# Mus musculus Gvin3 Interferon-induced very large GTPase 1

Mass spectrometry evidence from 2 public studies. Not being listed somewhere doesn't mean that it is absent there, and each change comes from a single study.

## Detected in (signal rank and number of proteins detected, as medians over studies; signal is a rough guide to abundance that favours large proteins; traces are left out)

B cells	rank 1700 of 7500 (1 study)
blood progenitor cells	rank 4000 of 8300 (1 study)

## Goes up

splenic CD23+ B cells from mice, purified and stimulated in vitro | TLR9 ligand added vs none, in wild-type B cells stimulated with anti-IgM and anti-CD40 | 1.9-fold (n=4)
splenic CD23+ B cells from mice, purified and stimulated in vitro | TLR9 ligand added vs none, in Rock1 knockout B cells stimulated with anti-IgM and anti-CD40 | 2.1-fold (n=4)
FACS-sorted blood progenitor cells from mice | GATA-2 -77 enhancer mutant vs wild type | 1.9-fold (n=3)